# Large ribosomal subunit protein eL39 (RPL39), Homo sapiens

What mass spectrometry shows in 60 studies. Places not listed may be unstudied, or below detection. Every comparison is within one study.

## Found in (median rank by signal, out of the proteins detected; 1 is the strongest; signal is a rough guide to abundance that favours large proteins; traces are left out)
* oral squamous cell carcinoma	no. 270 of 4600 (1 study)
* H460 cells	no. 540 of 6500 (1 study)
* NBL-S cells	no. 520 of 3900 (1 study)
* intestinal organoid monolayers (Homo sapiens with microbial community)	no. 810 of 6300 (1 study)
* NCI-H1650 cells	no. 650 of 3300 (1 study)
* B-ALL cells	no. 590 of 1800 (1 study)
* intestinal organoid monolayers	no. 1200 of 6300 (1 study)
* spleen	no. 880 of 3200 (1 study)
* skin organoid epidermis	no. 1300 of 7100 (1 study)
* VCaP cells	no. 1300 of 7100 (1 study)
* bone marrow plasma cells	no. 1000 of 3900 (1 study)
* LS180 cells	no. 1700 of 11000 (1 study)
* brainstem organoids	no. 950 of 3000 (1 study)
* BJ-5ta cells	no. 1600 of 6400 (1 study)
* U-87 MG cells	no. 1600 of 5400 (2 studies, 1000 to 2200)
* HaCaT cells	no. 1400 of 3900 (2 studies, 350 to 2400)
* OMM2.3 cells	no. 1400 of 3300 (1 study)
* SK-MEL-28 cells	no. 2600 of 11000 (1 study)
* BE(2)-C cells	no. 1500 of 3500 (1 study)
* OECM-1 cells	no. 2300 of 6700 (1 study)
* LNCaP-abl cells	no. 1200 of 1900 (1 study)
* VL-17A cells	no. 2300 of 6100 (1 study)
* monocyte-derived macrophages	no. 2400 of 6300 (2 studies, 1100 to 3700)
* cortical organoids	no. 2200 of 4900 (1 study)
* HaCaT cells (Homo sapiens with Human alphaherpesvirus 1)	no. 2400 of 5800 (1 study)
* bone marrow mesenchymal stem cells	no. 2100 of 4000 (1 study)
* low-grade serous ovarian carcinoma cell lines	no. 2400 of 5500 (1 study)
* 1321N1 cells	no. 3400 of 11000 (1 study)
* MDA-MB-468 cells	no. 3500 of 11000 (1 study)
* melanoma	no. 2900 of 7300 (1 study)
* luminal progenitor cells	no. 2700 of 5800 (1 study)
* liver	no. 2700 of 5900 (2 studies, 1500 to 3900)
* A549 cells (Homo sapiens with Human adenovirus C serotype 5)	no. 2800 of 5600 (1 study)
* adipocytes	no. 2100 of 3000 (1 study)
* CA1 region of hippocampus	no. 3100 of 5300 (1 study)
* hippocampus	no. 2900 of 4700 (2 studies, 2400 to 3400)
* kidney cortex	no. 3400 of 6200 (1 study)
* RKO cells	no. 3600 of 5200 (1 study)
* mesenchymal stem cells	no. 4300 of 6800 (1 study)
* renal proximal tubular epithelial cells (Homo sapiens with BK polyomavirus)	no. 4200 of 6400 (1 study)
* renal proximal tubular epithelial cells	no. 4200 of 6400 (1 study)
* U937 cells	no. 4800 of 7300 (1 study)

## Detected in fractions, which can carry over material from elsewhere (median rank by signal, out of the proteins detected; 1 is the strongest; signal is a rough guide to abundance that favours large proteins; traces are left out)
* foreskin fibroblasts, cytoplasm	no. 740 of 5900 (1 study)
* foreskin fibroblasts, nucleus	no. 820 of 4500 (1 study)
* HCT116 cells, cytoplasm	no. 710 of 3200 (1 study)
* Jurkat cells, extracellular vesicles	no. 820 of 3600 (1 study)
* HEK293T cells, microsomes	no. 1100 of 6400 (1 study)
* HCT116 cells, membranes	no. 910 of 3800 (1 study)
* HEK293T cells, REEP5-positive ER membrane vesicles	no. 1100 of 3700 (1 study)

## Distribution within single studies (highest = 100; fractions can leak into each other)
* SH-SY5Y cells 100, NBL-S cells 79, NLF cells 42
* fractions of HEK293T cells: microsomes 100, REEP5-positive ER membrane vesicles 71, whole 29

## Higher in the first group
* AAV5 triple transfection (72 h) vs mock transfection — human FreeStyle 293-F (HEK293) suspension cells — 1.7x (n=3)
* 50 µM mitragynine (24 h) vs DMSO vehicle — human HT-29 colorectal adenocarcinoma cells — 2.1x (n=5)
* stimulation (anti-CD3/CD28, IL-12, IL-18, 18 h) vs IL-2 only — IL-2 expanded human MAIT cells isolated from blood and cultured — 1.5x (n=4)
* ruxolitinib vs untreated, both in hypoxia (1% O2) — mitochondria isolated from human MCF-7 cells — 1.7x
* formalin-fixed paraffin-embedded vs fresh frozen preservation — WHO grade I meningioma tumour tissue from patients — 4.6x (n=8)

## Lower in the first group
* FBL knockdown vs scrambled control, 96 h — cultured human cells — 1.6x (n=3)
* day 17 of differentiation vs day 0 — human induced pluripotent stem cells differentiated into keratinocytes in culture — 1.9x (n=5)
* lymphocyte-rich hepatocellular carcinoma vs adjacent normal tissue — formalin-fixed paraffin-embedded liver tissue from patients with hepatocellular carcinoma — 2.4x (n=13)
* STARD7 shRNA knockdown vs control shRNA — human MCF7 breast cancer cells — 1.6x (n=3)
* PLXNB2 siRNA knockdown vs control siRNA, both as clusters — human MDA-MB-231 breast cancer cells — 2.5x (n=3)
* palbociclib (7 days) vs DMSO, in serum-containing medium — human MDA-MB-231 breast cancer cells — 1.6x (n=2)
* palbociclib (7 days) vs DMSO, serum-free medium for the last 24 h — human MDA-MB-231 breast cancer cells — 1.4x (n=3)
* radioresistant vs parental (radiosensitive) — human MDA-MB-231 triple-negative breast cancer cells — 1.8x (n=3)
* 500 nM brequinar (7 days) vs DMSO — human PaTu-8902 pancreatic cancer cells — 1.4x (n=3)
* 5 uM brequinar (7 days) vs DMSO — human PaTu-8902 pancreatic cancer cells — 1.7x (n=3)
* 5 uM brequinar (24 h) vs DMSO — human PaTu-8988T pancreatic cancer cells — 1.3x (n=3)
* day 8 vs day 0 of neuronal induction, 2D culture — human ReNcell neural stem cells differentiated into neurons — 1.6x (n=2)
* day 18 vs day 0 of neuronal induction, 2D culture — human ReNcell neural stem cells differentiated into neurons — 1.5x (n=2)
* day 8 vs day 0 of neuronal induction, 3D culture — human ReNcell neural stem cells differentiated into neurons — 2.1x (n=2)
* day 18 vs day 0 of neuronal induction, 3D culture — human ReNcell neural stem cells differentiated into neurons — 3x (n=2)
* DON vs untreated — human U937 promonocytic cells — 1.5x (n=3)
* DON plus prostratin vs untreated — human U937 promonocytic cells — 1.3x (n=3)

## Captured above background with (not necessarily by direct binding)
* eGFP-FAN1 pull-down vs parental cells without GFP-FAN1 — GFP-Trap pull-downs from nuclear-enriched extracts of human HEK293 Flp-In T-REx cells — 5x (n=4)
* IFNAR1-TurboID vs Lyn11-GFP-TurboID, no IFN-α2 — streptavidin pull-downs of biotinylated proteins from human MRC-5/hTERT lung fibroblasts expressing TurboID fusions — 6.7x (n=2)
* IFNAR1-TurboID vs Lyn11-GFP-TurboID, both with IFN-α2 for 20 min — streptavidin pull-downs of biotinylated proteins from human MRC-5/hTERT lung fibroblasts expressing TurboID fusions — 6.9x (n=3)
* IFNAR2-TurboID vs Lyn11-GFP-TurboID, both with IFN-α2 for 20 min — streptavidin pull-downs of biotinylated proteins from human MRC-5/hTERT lung fibroblasts expressing TurboID fusions — 2x (n=3)
* IFNAR2-TurboID vs Lyn11-GFP-TurboID, both with IFN-α2 for 60 min — streptavidin pull-downs of biotinylated proteins from human MRC-5/hTERT lung fibroblasts expressing TurboID fusions — 2.2x (n=3)

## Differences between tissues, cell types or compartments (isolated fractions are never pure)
* microsomes vs cell lysate — human HEK293T cells expressing cleavable epitope-tagged REEP5 — 3.3x higher (n=3)